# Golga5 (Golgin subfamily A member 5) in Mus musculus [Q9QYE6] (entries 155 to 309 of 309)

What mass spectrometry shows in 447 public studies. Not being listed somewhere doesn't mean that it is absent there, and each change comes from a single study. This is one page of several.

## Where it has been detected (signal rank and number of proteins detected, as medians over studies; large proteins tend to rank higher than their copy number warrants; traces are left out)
embryonic stem cells; #2800 of 5700 (15 studies, middle half 2400 to 3200)
IMG microglial cells; #3300 of 7700 (2 studies, 3200 to 3400)
BMA3.1A7 cells; #2800 of 5500 (1 study)
sciatic nerve; #3100 of 7000 (3 studies, 2100 to 4000)
left ventricle; #2600 of 4900 (3 studies, 1800 to 3800)
primary neurons; #3700 of 9200 (1 study)
iKras PDAC cells; #2700 of 5100 (1 study)
MEF cells; #2700 of 5100 (1 study)
primary hepatocytes; #2700 of 4900 (2 studies, 2200 to 3200)
preosteoclasts; #2900 of 5600 (1 study)
femur; #3000 of 6200 (1 study)
brain; #3300 of 7200 (14 studies, middle half 2600 to 3900)
lineage-negative bone marrow cells; #2500 of 4000 (1 study)
epididymal white adipose tissue; #2900 of 5500 (4 studies, 1500 to 3600)
thymus; #3500 of 8000 (1 study)
kidney tubules; #3000 of 6100 (2 studies, 2800 to 3300)
lung adenocarcinoma cells; #2900 of 5500 (1 study)
paw skin; #3300 of 6900 (2 studies, 3000 to 3500)
back skin; #2400 of 3600 (1 study)
cerebral cortex; #3300 of 6600 (3 studies, 2700 to 3300)
alveolar macrophages; #2500 of 4000 (1 study)
bone marrow neutrophils; #2600 of 4200 (1 study)
kidney; #3100 of 6000 (15 studies, middle half 2600 to 3600)
bone marrow; #3500 of 7600 (2 studies, 3200 to 3900)
preCFU-E bone marrow progenitors; #2700 of 4400 (1 study)
muscle stem cells; #3100 of 5800 (2 studies, 3000 to 3300)
neocortex; #2900 of 5100 (1 study)
lung tumor; #3000 of 5500 (1 study)
NCU10K cells; #2500 of 3600 (1 study)
immortalized bone marrow-derived macrophages; #2800 of 4800 (4 studies, 2300 to 3200)
CD8+ T cells; #3400 of 6700 (11 studies, middle half 2200 to 3600)
kidney medullary cells; #2700 of 4200 (1 study)
CD4+ T cells; #3500 of 7100 (6 studies, 1500 to 4000)
cecum; #2700 of 4200 (1 study)
spleen; #3700 of 7500 (9 studies, middle half 2500 to 3900)
preMegE bone marrow progenitors; #2700 of 4200 (1 study)
cultured hippocampal neurons; #2800 of 4400 (1 study)
pelvis; #3300 of 6100 (1 study)
hippocampus; #3200 of 5900 (6 studies, 920 to 4100)
primary myoblasts; #3000 of 5000 (2 studies, 2200 to 3900)
gastruloids; #3000 of 5000 (1 study)
hematopoietic progenitor cells; #3500 of 6600 (1 study)
gonadal white adipocytes; #3700 of 7600 (1 study)
induced regulatory T cells; #2600 of 3800 (1 study)
head; #3300 of 5800 (1 study)
cortical cultures; #2800 of 4200 (1 study)
small cell lung cancer cells; #3300 of 5700 (1 study)
prefrontal cortex; #3500 of 6400 (1 study)
cortical cultures (Mus musculus with Human alphaherpesvirus 1); #2800 of 4100 (1 study)
small intestine; #3400 of 6000 (2 studies, 2700 to 4100)
thoracic aorta; #3900 of 7900 (1 study)
cerebellum; #3600 of 6700 (4 studies, 2100 to 4600)
cancer-associated fibroblasts; #3300 of 5500 (1 study)
forearm bone; #3600 of 6400 (1 study)
activated splenocytes; #3200 of 5000 (1 study)
striatum; #4000 of 7800 (3 studies, 2800 to 4900)
gonadal adipose tissue; #3700 of 6400 (1 study)
spinal cord neural stem cells; #3400 of 5400 (1 study)
cortical GFP-negative cells; #3200 of 4700 (1 study)
LM3 cells; #3600 of 5800 (1 study)
subcutaneous white adipose tissue; #4000 of 7100 (2 studies, 3700 to 4300)
ovary; #4100 of 6900 (2 studies, 3800 to 4300)
nucleus accumbens; #3700 of 5400 (1 study)
blood myeloid cells; #4100 of 6000 (1 study)
γδT17 cells; #4100 of 6100 (1 study)
Hepa 1-6 cells; #4600 of 7800 (1 study)
hypothalamus; #4400 of 6700 (2 studies, 4200 to 4600)
hippocampal neurons; #4700 of 7300 (2 studies, 4600 to 4800)
adipose tissue; #4400 of 6500 (1 study)
pluripotent stem cells; #4900 of 7000 (1 study)

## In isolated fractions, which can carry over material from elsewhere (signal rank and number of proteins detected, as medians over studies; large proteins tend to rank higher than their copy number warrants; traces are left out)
COPI vesicles; #66 of 560 (1 study)
hippocampus, P2 membrane fraction; #340 of 2900 (1 study)
intestine, integral membranes; #330 of 1900 (1 study)
prostate dorsolateral lobe, extracellular matrix; #300 of 1200 (1 study)
splenic dendritic cells, plasma membrane; #360 of 1400 (1 study)
bone marrow-derived dendritic cells, phagosomes; #540 of 2300 (1 study)
spleen, integral membranes; #580 of 2200 (1 study)
retina outer nuclear layer, outer nuclear layer; #700 of 3200 (1 study)
heart, membranes; #930 of 4900 (1 study)
primary myoblasts, cytoplasm; #840 of 3800 (1 study)
embryonic fibroblasts, membranes; #840 of 3700 (1 study)
retina, membranes; #1000 of 4200 (1 study)
small intestinal epithelial cells, membranes; #1300 of 6400 (1 study)
brain, membranes; #1100 of 3900 (1 study)
bone marrow, membranes; #1600 of 8500 (1 study)
stem cells, chromatin; #1300 of 4600 (1 study)

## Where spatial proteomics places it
golgi apparatus; liver, tibialis anterior muscle
Golgi apparatus; kidney
endoplasmic reticulum and golgi apparatus; E14TG2a cells

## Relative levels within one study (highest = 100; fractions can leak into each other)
late 2-cell embryo 100, 4-cell embryo 87, late 1-cell embryo 81, MII oocytes 74, down to blastocyst 46
microglia 100, cultured microglia 39, BV-2 cells 38
large intestine 100, stomach 82, small intestine 79, lung 64, down to heart 38
dorsal spinal cord 100, dorsal root ganglion 39, sciatic nerve 33, paw skin 17
fractions of neural stem cells: whole 100, nucleus 80, cytosol 39
fractions of 4T1 cells: blebbisomes 100, 2800 g pellet 58, large extracellular vesicles 42, small extracellular vesicles 30

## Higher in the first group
rapamycin vs no rapamycin, both with anti-IgM + anti-CD40 + IL-4 [primary B cells from mouse lymph nodes, activated in culture]: 1.5× (n=3)
anti-CD40 + IL-4 (40 h) vs naive [B cells purified from lymph nodes of adult C57BL/6 mice]: 1.8× (n=3)
anti-IgM + IL-4 (40 h) vs naive [B cells purified from lymph nodes of adult C57BL/6 mice]: 1.5× (n=3)
Tmed10 knockout vs non-targeting control sgRNA [anti-CD3-activated CD8 T cells from spleens of OT-I/Cas9 mice, expanded in culture]: 1.6× (n=6)
DSS colitis day 80 vs healthy [decellularized extracellular matrix of colon from mice]: 2.2× (n=5)
Clpp knockout vs control, both with non-targeting siRNA [immortalized mouse embryonic fibroblasts]: quantified only in CLPP KO (n=3)
4 weeks high-fat diet then 4 weeks chow vs 8 weeks regular chow [epididymal visceral white adipose tissue of mice]: 2.3× (n=5)
50 nM rapamycin (40 h) vs DMSO in Ctu1 knockout cells [mouse EPP2 pancreatic cancer cells with doxycycline-induced Cas9]: 1.5× (n=5)
50 nM rapamycin (40 h) vs DMSO in Elp3 knockout cells [mouse EPP2 pancreatic cancer cells with doxycycline-induced Cas9]: 1.5× (n=5)
high-fat diet-induced obesity vs chow-fed control [inguinal white adipose tissue of adult male C57BL/6J mice]: 1.8× (n=5)
DEN-induced tumor vs saline-treated liver [mitochondria isolated from liver of adult C3H/HeJ mice]: 3.1× (n=8)
DEN-induced tumor vs nontumor tissue of DEN-treated mice [mitochondria isolated from liver of adult C3H/HeJ mice]: 4× (n=9)
high-fat diet vs regular chow diet, 6 months [liver of Ldlr-deficient mice]: 1.9× (n=6)
hepatocyte-specific Atg7 knockout vs control [cytoplasmic fraction of livers from 3-month-old C57BL/6 mice]: 1.8×
hepatocyte Atg7 knockout with p62 S351A vs control [cytoplasmic fraction of livers from 3-month-old C57BL/6 mice]: 1.8×
IL-4 and IL-33 vs untreated [cultured primary mouse mast cells]: 1.5× (n=4)
APP NL-G-F knock-in vs wild type, 12 months old [CD11b-positive microglia isolated from cerebrum of mice]: 1.6× (n=3)
beta-cell Atg7 knockout vs littermate control [islets of Langerhans from young adult mice]: 1.4× (n=3)
zygotene vs leptotene spermatocytes [sorted male germ cells from mouse testis]: 1.9× (n=3)
high-fat diet vs control diet [visceral white adipose tissue of adult male C57BL/6 mice]: 1.8× (n=6)

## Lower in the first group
leukemia with homozygous mutant IL7R vs control pro/pre-B cells [sorted CD45-intermediate B220-intermediate IgM-negative pro- and pre-B cell precursors from bone marrow of mice]: 1.5× (n=3)
DSS colitis day 10 vs healthy [decellularized extracellular matrix of colon from mice]: 1.6× (n=5)
epithelial Dhps deletion vs floxed control, both infected with Citrobacter rodentium [isolated colonic epithelial cells of mice]: 1.7× (n=3)
day 3 vs day 0 of reprogramming, wild-type [mouse embryonic fibroblasts and early iPSC colonies during reprogramming with Yamanaka factors]: 1.6× (n=3)
day 3 vs day 0 of reprogramming, CYLD-deficient [mouse embryonic fibroblasts and early iPSC colonies during reprogramming with Yamanaka factors]: 1.9× (n=3)
Lonp1 siRNA knockdown vs non-targeting siRNA, both in Clpp knockout cells [immortalized mouse embryonic fibroblasts]: quantified only in CLPP KO (n=3)
96 h vs 0 h [mouse embryonic stem cell-derived gastruloids]: 1.6× (n=3)
120 h vs 0 h [mouse embryonic stem cell-derived gastruloids]: 1.7× (n=3)
day 4 neutrophils vs day 0 progenitors, control cells [neutrophils differentiated from mouse Hoxb8 cells for 4 days vs mouse Hoxb8 cell-derived progenitors, before differentiation]: 2.3× (n=3)
4F mini-oocytes (day 21) vs in vivo fully grown oocytes [oocyte-like cells (mini-oocytes) induced in culture from mouse embryonic stem cells vs fully grown oocytes collected from ovaries of mice]: 1.6× (n=3)
14-week-old vs 4-week-old females [sciatic nerve of C57BL/6J mice]: 1.6× (n=3)

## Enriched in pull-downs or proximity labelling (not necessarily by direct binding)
astrocyte TurboID pull-down vs tdTomato control pull-down, both LPS-injected [streptavidin pull-downs of biotinylated proteins from cortex of adult mice with astrocyte-specific AAV expression]: quantified only in TurboID LPS (n=3)
TRF2 ChIP vs IgG ChIP [ChIP pull-downs of crosslinked chromatin from mouse R1E embryonic stem cells]: 32× (n=4)
TRF2 ChIP vs IgG ChIP [ChIP pull-downs of crosslinked chromatin from mouse liver]: 25× (n=4)

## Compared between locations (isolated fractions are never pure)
isolated brain endothelial cells vs full brain tissue [Mus musculus]: 1.7× higher (n=4)
secretory progenitors and deep crypt secretory cells vs stem cells [Mus musculus]: 3.1× higher (n=3)
distal vs proximal colon epithelium [Mus musculus]: quantified only in proximal colon (n=4)
dorsal spinal cord vs dorsal root ganglia [Mus musculus]: 2.5× higher (n=6)
kidney vs brain [Mus musculus]: 1.6× higher (n=2)
kidney vs liver, ZT4 [Mus musculus nuclear extract]: 1.7× higher (n=3)
liver vs brain [Mus musculus]: 1.7× higher (n=2)
nucleus vs cytosol [mouse neural stem cells]: 2× higher (n=4)
thymus vs spleen [Mus musculus]: 1.8× lower (n=3)

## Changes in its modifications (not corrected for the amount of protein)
S116 phosphorylation (Q9QYE6): 72 h of epiblast-like cell induction vs untreated [mouse embryonic stem cells (E14TG2a) differentiated towards epiblast-like cells]: 4.6× lower (n=4)
S150 phosphorylation (Q9QYE6): BCNU and auranofin (2 h) vs untreated, both stimulated with insulin [3T3-L1 adipocytes differentiated in culture from fibroblasts]: 2.2× higher (n=4)
S150 phosphorylation (Q9QYE6): 4OHT induction of cRAF-ErT2 (2 h) vs non-induced, both with DMSO [Erk1-knockout, Erk2-null mouse embryonic stem cells expressing analogue-sensitive Erk2 Q103A and inducible cRAF-ErT2]: 2.3× higher (n=3)
S150 phosphorylation (Q9QYE6): 1-NM-PP1 vs DMSO pretreatment, both with 4OHT induction [Erk1-knockout, Erk2-null mouse embryonic stem cells expressing analogue-sensitive Erk2 Q103A and inducible cRAF-ErT2]: 1.8× lower (n=3)
S150 phosphorylation (Q9QYE6): 32 °C vs 37 °C, both in 350 mOsm/l medium [quiescent primary lung fibroblasts from mice, grown to confluence in culture]: 1.4× higher (n=2)
S152 phosphorylation (Q9QYE6): 30 min of epiblast-like cell induction vs untreated [mouse embryonic stem cells (E14TG2a) differentiated towards epiblast-like cells]: quantified only in 30 min (n=4)
S153 phosphorylation (Q9QYE6): BCNU and auranofin (2 h) vs untreated, both stimulated with insulin [3T3-L1 adipocytes differentiated in culture from fibroblasts]: 1.8× higher (n=4)
S153 phosphorylation (Q9QYE6): insulin stimulation vs no insulin, both untreated [3T3-L1 adipocytes differentiated in culture from fibroblasts]: 7.4× higher (n=4)
S153 phosphorylation (Q9QYE6): 4OHT induction of cRAF-ErT2 (2 h) vs non-induced, both with DMSO [Erk1-knockout, Erk2-null mouse embryonic stem cells expressing analogue-sensitive Erk2 Q103A and inducible cRAF-ErT2]: 2× higher (n=3)
S153 phosphorylation (Q9QYE6): 1-NM-PP1 vs DMSO pretreatment, both with 4OHT induction [Erk1-knockout, Erk2-null mouse embryonic stem cells expressing analogue-sensitive Erk2 Q103A and inducible cRAF-ErT2]: 1.5× lower (n=3)
S153 phosphorylation (Q9QYE6): enalapril and metoprolol vs saline, in sham-operated mice [left ventricle tissue of adult mice]: 1.7× lower (n=6)
S153 phosphorylation (Q9QYE6): pilocarpine-induced status epilepticus vs mock treatment, both 4 h after, diazepam given to both [hippocampus of adult male C57BL/6N mice]: 1.7× higher (n=4)
S155 phosphorylation (Q9QYE6): insulin (100 nM, 10 min) vs no insulin, in control cells [mouse 3T3-L1 adipocytes differentiated in culture]: 3.6× higher (n=6)
S155 phosphorylation (Q9QYE6): insulin (100 nM, 10 min) vs no insulin, in dexamethasone-treated cells [mouse 3T3-L1 adipocytes differentiated in culture]: 3.9× higher (n=4)
S580 phosphorylation (Q9QYE6): human ULK1 re-expression vs vector control, both starved in HBSS [ULK1/ULK2 double knockout mouse embryonic fibroblasts]: 15× higher (n=5)
S581 phosphorylation (Q9QYE6): human ULK1 re-expression vs vector control, both starved in HBSS [ULK1/ULK2 double knockout mouse embryonic fibroblasts]: 6.9× higher (n=5)
Y42 phosphotyrosine (Q9QYE6): Fgfr2 lacking exon 18 vs full-length Fgfr2 [mouse NMuMG mammary epithelial cells stably expressing the indicated construct]: 3.1× lower (n=3)